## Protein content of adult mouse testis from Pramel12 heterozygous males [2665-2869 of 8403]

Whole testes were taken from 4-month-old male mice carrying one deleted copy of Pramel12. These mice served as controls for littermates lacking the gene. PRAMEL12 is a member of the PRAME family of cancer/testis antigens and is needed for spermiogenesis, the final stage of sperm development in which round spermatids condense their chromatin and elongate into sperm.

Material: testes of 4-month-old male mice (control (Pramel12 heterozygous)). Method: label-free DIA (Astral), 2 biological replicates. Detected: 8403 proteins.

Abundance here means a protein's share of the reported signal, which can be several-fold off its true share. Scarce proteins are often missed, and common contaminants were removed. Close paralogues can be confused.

rank	gene	description	abundance (ppm)
2665	Trmt112	Multifunctional methyltransferase subunit TRM112-like protein	66
2666	Oxr1	Oxidation resistance protein 1	66
2667	Tubb2b	Tubulin beta-2B chain	66
2668	Mpst	3-mercaptopyruvate sulfurtransferase	66
2669	Lyrm4	LYR motif-containing protein 4	66
2670	Bpnt2	Golgi-resident adenosine 3',5'-bisphosphate 3'-phosphatase	66
2671	Paip2	Polyadenylate-binding protein-interacting protein 2	66
2672	Nelfe	Negative elongation factor E	66
2673	Eny2	Transcription and mRNA export factor ENY2	66
2674	Gtf2a2	Transcription initiation factor IIA subunit 2	66
2675	Dnah2	Dynein axonemal heavy chain 2	66
2676	Macrod1	ADP-ribose glycohydrolase MACROD1	66
2677	Cd34	Hematopoietic progenitor cell antigen CD34	66
2678	Hbs1l	HBS1-like protein	66
2679	Clpx	ATP-dependent clpX-like chaperone, mitochondrial	66
2680	Ociad1	OCIA domain-containing protein 1	66
2681	Pura	Transcriptional activator protein Pur-alpha	66
2682	Polb	DNA polymerase beta	66
2683	Pdcd10	Programmed cell death protein 10	66
2684	Drg1	Developmentally-regulated GTP-binding protein 1	66
2685	Rbm5	RNA-binding protein 5	66
2686	Borcs5	BLOC-1-related complex subunit 5	65
2687	Sh3bgrl	Adapter Sh3bgrl	65
2688	Trpc5	Short transient receptor potential channel 5	65
2689	Antkmt	Adenine nucleotide translocase lysine N-methyltransferase	65
2690	Lamtor4	Ragulator complex protein LAMTOR4	65
2691	Higd1a	HIG1 domain family member 1A, mitochondrial	65
2692	Efcab6	EF-hand calcium-binding domain-containing protein 6	65
2693	Atxn3	Ataxin-3	65
2694	Amacr	Alpha-methylacyl-CoA racemase	65
2695	Rap2b	Ras-related protein Rap-2b	65
2696	Nsun2	RNA cytosine C(5)-methyltransferase NSUN2	65
2697	Mccc1	Methylcrotonoyl-CoA carboxylase subunit alpha, mitochondrial	65
2698	Fdps	Farnesyl pyrophosphate synthase	65
2699	Ssx2ip	Afadin- and alpha-actinin-binding protein	65
2700	Mtnd1	NADH-ubiquinone oxidoreductase chain 1	65
2701	Dlgap4	Disks large-associated protein 4	65
2702	Emc10	ER membrane protein complex subunit 10	65
2703	Exosc5	Exosome complex component RRP46	65
2704	Dpt	Dermatopontin	65
2705	Rpia	Ribose-5-phosphate isomerase	65
2706	Arx	Homeobox protein ARX	65
2707	Galk2	N-acetylgalactosamine kinase	65
2708	Galm	Galactose mutarotase	65
2709	Hmgb4	High mobility group protein B4	65
2710	Gstz1	Maleylacetoacetate isomerase	65
2711	Fbxo7	F-box only protein 7	65
2712	Opa1	Dynamin-like GTPase OPA1, mitochondrial	65
2713	Minpp1	Multiple inositol polyphosphate phosphatase 1	65
2714	Dnai2	Dynein axonemal intermediate chain 2	65
2715	Fam98a	Protein FAM98A	65
2716	Chd4	Chromodomain-helicase-DNA-binding protein 4	65
2717	Mcm2	DNA replication licensing factor MCM2	64
2718	Cdk11b	Cyclin-dependent kinase 11B	64
2719	Umps	Uridine 5'-monophosphate synthase	64
2720	Cfap74	Cilia- and flagella-associated protein 74	64
2721	Apool	MICOS complex subunit Mic27	64
2722	Cpeb2	Cytoplasmic polyadenylation element-binding protein 2	64
2723	Uba5	Ubiquitin-like modifier-activating enzyme 5	64
2724	Cks2	Cyclin-dependent kinases regulatory subunit 2	64
2725	Tpr	Nucleoprotein TPR	64
2726	R3hcc1	R3H and coiled-coil domain-containing protein 1	64
2727	Spag8	Sperm-associated antigen 8	64
2728	Pym1	Partner of Y14 and mago	64
2729	Maob	Amine oxidase [flavin-containing] B	64
2730	Cstf1	Cleavage stimulation factor subunit 1	64
2731	Frzb	Secreted frizzled-related protein 3	64
2732	Rhog	Rho-related GTP-binding protein RhoG	64
2733	Enpp4	Bis(5'-adenosyl)-triphosphatase enpp4	64
2734	Ergic2	Endoplasmic reticulum-Golgi intermediate compartment protein 2	64
2735	Tmem247	Transmembrane protein 247	64
2736	Naa50	N-alpha-acetyltransferase 50	64
2737	Anxa3	Annexin A3	64
2738	CB069_MOUSE	Mitochondrial protein C2orf69 homolog	64
2739	Mtnap1	Mitochondrial nucleoid-associated protein 1	64
2740	Gpx3	Glutathione peroxidase 3	64
2741	Kgd4	Alpha-ketoglutarate dehydrogenase component 4	64
2742	Rmdn2	Regulator of microtubule dynamics protein 2	64
2743	Rbbp6	E3 ubiquitin-protein ligase RBBP6	64
2744	Htt	Huntingtin	64
2745	Cfb	Complement factor B	64
2746	Lelp1	Late cornified envelope-like proline-rich protein 1	64
2747	Lrrc40	Leucine-rich repeat-containing protein 40	64
2748	Ctsf	Cathepsin F	64
2749	Prpf3	U4/U6 small nuclear ribonucleoprotein Prp3	64
2750	Msh2	DNA mismatch repair protein Msh2	63
2751	Supt4h1a	Transcription elongation factor SPT4-A	63
2752	Cst9	Cystatin-9	63
2753	Recql	ATP-dependent DNA helicase Q1	63
2754	Macf1	Microtubule-actin cross-linking factor 1, isoforms 1/2/3/4	63
2755	Itpr1	Inositol 1,4,5-trisphosphate-gated calcium channel ITPR1	63
2756	Rasl2-9	GTP-binding nuclear protein Ran, testis-specific isoform	63
2757	Cast	Calpastatin	63
2758	Lrrfip2	Leucine-rich repeat flightless-interacting protein 2	63
2759	Lig1	DNA ligase 1	63
2760	Atp1b1	Sodium/potassium-transporting ATPase subunit beta-1	63
2761	Polr1c	DNA-directed RNA polymerases I and III subunit RPAC1	63
2762	Hspg2	Basement membrane-specific heparan sulfate proteoglycan core protein	63
2763	Lamc1	Laminin subunit gamma-1	63
2764	Ccdc89	Coiled-coil domain-containing protein 89	63
2765	Cfap206	Cilia- and flagella-associated protein 206	63
2766	Usp39	Ubiquitin carboxyl-terminal hydrolase 39	63
2767	Sppl2c	Signal peptide peptidase-like 2C	63
2768	Psme3ip1	PSME3-interacting protein	63
2769	Ubl3	Ubiquitin-like protein 3	63
2770	Parg	Poly(ADP-ribose) glycohydrolase	63
2771	Nrm	Nurim	63
2772	Znf598	E3 ubiquitin-protein ligase ZNF598	63
2773	Sorbs3	Vinexin	63
2774	Ift46	Intraflagellar transport protein 46 homolog	63
2775	Baiap2	BAR/IMD domain-containing adapter protein 2	63
2776	Adgb	Androglobin	63
2777	Fndc8	Fibronectin type III domain-containing protein 8	63
2778	Raver1	Ribonucleoprotein PTB-binding 1	63
2779	Kat8	Histone acetyltransferase KAT8	63
2780	Cdipt	CDP-diacylglycerol--inositol 3-phosphatidyltransferase	63
2781	Kiaa2013	Uncharacterized protein KIAA2013	63
2782	Scaf4	SR-related and CTD-associated factor 4	63
2783	Nup88	Nuclear pore complex protein Nup88	63
2784	Tbpl1	TATA box-binding protein-like 1	63
2785	Clns1a	Methylosome subunit pICln	63
2786	Jchain	Immunoglobulin J chain	63
2787	Golga2	Golgin subfamily A member 2	63
2788	Arpc1a	Actin-related protein 2/3 complex subunit 1A	63
2789	Pgs1	CDP-diacylglycerol--glycerol-3-phosphate 3-phosphatidyltransferase, mitochondrial	63
2790	Fkbpl	FK506-binding protein-like	62
2791	Nme5	Nucleoside diphosphate kinase homolog 5	62
2792	Nucks1	Nuclear ubiquitous casein and cyclin-dependent kinase substrate 1	62
2793	Aarsd1	Alanyl-tRNA editing protein Aarsd1	62
2794	Sun2	SUN domain-containing protein 2	62
2795	Efcab5	EF-hand calcium-binding domain-containing protein 5	62
2796	Aptx	Aprataxin	62
2797	Glt6d1	Glycosyltransferase 6 domain-containing protein 1	62
2798	Bles03	UPF0696 protein C11orf68 homolog	62
2799	Cbr3	Carbonyl reductase [NADPH] 3	62
2800	F2	Prothrombin	62
2801	Slain2	SLAIN motif-containing protein 2	62
2802	Comtd1	Catechol O-methyltransferase domain-containing protein 1	62
2803	Spg7	Mitochondrial inner membrane m-AAA protease component paraplegin	62
2804	Nfu1	NFU1 iron-sulfur cluster scaffold homolog, mitochondrial	62
2805	Cwf19l2	CWF19-like protein 2	62
2806	Zbbx	Zinc finger B-box domain-containing protein 1	62
2807	Eea1	Early endosome antigen 1	62
2808	Septin10	Septin-10	62
2809	Trim27	Zinc finger protein RFP	62
2810	Nhlrc2	NHL repeat-containing protein 2	62
2811	Myo18a	Unconventional myosin-XVIIIa	62
2812	Stambp	STAM-binding protein	62
2813	Dguok	Deoxyguanosine kinase, mitochondrial	62
2814	Mon2	Protein MON2 homolog	62
2815	Cog8	Conserved oligomeric Golgi complex subunit 8	62
2816	Bdh1	D-beta-hydroxybutyrate dehydrogenase, mitochondrial	61
2817	Rnf20	E3 ubiquitin-protein ligase BRE1A	61
2818	Hemgn	Hemogen	61
2819	Spmip8	Sperm microtubule inner protein 8	61
2820	Ctnnb1	Catenin beta-1	61
2821	Stk11	Serine/threonine-protein kinase STK11	61
2822	Ppig	Peptidyl-prolyl cis-trans isomerase G	61
2823	Prrc1	Protein PRRC1	61
2824	Cfap251	Cilia- and flagella-associated protein 251	61
2825	Arfgef2	Brefeldin A-inhibited guanine nucleotide-exchange protein 2	61
2826	Tbc1d5	TBC1 domain family member 5	61
2827	Catsperg2	Cation channel sperm-associated auxiliary subunit gamma 2	61
2828	Nup155	Nuclear pore complex protein Nup155	61
2829	Kdm1a	Lysine-specific histone demethylase 1A	61
2830	Mrpl39	Large ribosomal subunit protein mL39	61
2831	Nphp1	Nephrocystin-1	61
2832	Prepl	Prolyl endopeptidase-like	61
2833	Tax1bp1	Tax1-binding protein 1 homolog	61
2834	Rbx1	E3 ubiquitin-protein ligase RBX1	61
2835	Mapk8	Mitogen-activated protein kinase 8	61
2836	Arpc5l	Actin-related protein 2/3 complex subunit 5-like protein	61
2837	Nedd4	E3 ubiquitin-protein ligase NEDD4	61
2838	Atp1a2	Sodium/potassium-transporting ATPase subunit alpha-2	61
2839	Kdsr	3-ketodihydrosphingosine reductase	61
2840	Prc1	Protein regulator of cytokinesis 1	61
2841	Dnaaf3	Dynein axonemal assembly factor 3	61
2842	S100a11	Protein S100-A11	61
2843	Smchd1	Structural maintenance of chromosomes flexible hinge domain-containing protein 1	61
2844	Map2k1	Dual specificity mitogen-activated protein kinase kinase 1	61
2845	Hrg	Histidine-rich glycoprotein	61
2846	Spag17	Sperm-associated antigen 17	61
2847	Ints9	Integrator complex subunit 9	61
2848	Eif2b2	Translation initiation factor eIF2B subunit beta	61
2849	Prpf4	U4/U6 small nuclear ribonucleoprotein Prp4	61
2850	Col6a4	Collagen alpha-4(VI) chain	60
2851	Exoc2	Exocyst complex component 2	60
2852	Nenf	Neudesin	60
2853	Pacc1	Proton-activated chloride channel	60
2854	Slc2a5	Solute carrier family 2, facilitated glucose transporter member 5	60
2855	Tmem184a	Transmembrane protein 184A	60
2856	HVM51_MOUSE	Ig heavy chain V region AC38 205.12	60
2857	Tmem11	Transmembrane protein 11, mitochondrial	60
2858	Moap1	Modulator of apoptosis 1	60
2859	Cpsf3	Cleavage and polyadenylation specificity factor subunit 3	60
2860	Fahd1	Oxaloacetate tautomerase FAHD1, mitochondrial	60
2861	Hspa12a	Heat shock 70 kDa protein 12A	60
2862	Txndc9	Thioredoxin domain-containing protein 9	60
2863	Msn	Moesin	60
2864	Alpl	Alkaline phosphatase, tissue-nonspecific isozyme	60
2865	Ankrd42	Ankyrin repeat domain-containing protein 42	60
2866	Nme8	Thioredoxin domain-containing protein 3	60
2867	Sec63	Translocation protein SEC63 homolog	60
2868	Flii	Protein flightless-1 homolog	60
2869	Tsga10	Testis-specific gene 10 protein	60